elm (Ethanol sensitive with low memory, isoform A) in Drosophila melanogaster

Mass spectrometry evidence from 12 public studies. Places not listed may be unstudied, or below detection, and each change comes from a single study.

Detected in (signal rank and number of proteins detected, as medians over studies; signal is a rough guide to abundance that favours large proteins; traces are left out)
- midgut | rank 710 of 1900 (2 studies, 550 to 870)
- male accessory gland | rank 850 of 1500 (1 study)
- female reproductive tract | rank 1100 of 1700 (1 study)
- larva | rank 2100 of 5100 (2 studies, 1600 to 2600)
- head | rank 2300 of 5300 (3 studies, 2200 to 2900)
- whole body | rank 2200 of 4900 (2 studies, 1900 to 2600)
- testis | rank 2700 of 5700 (1 study)
- S2R+ cells | rank 2400 of 4200 (1 study)
- prepupa | rank 3200 of 6900 (1 study)

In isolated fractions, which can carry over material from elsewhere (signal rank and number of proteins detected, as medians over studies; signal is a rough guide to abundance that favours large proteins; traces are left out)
- S2 cells, lipid droplets | rank 250 of 4100 (1 study)

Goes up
- whole third instar Drosophila melanogaster larvae | heterozygous atg2 mutation vs mtDNA mutator alone | 1.7× (n=4)
- whole third instar Drosophila melanogaster larvae | heterozygous dilp1 mutation vs mtDNA mutator alone | 1.8× (n=4)

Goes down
- Drosophila S2R+ cells | Fl(2)d knockdown vs lacZ control knockdown | 1.7× (n=4)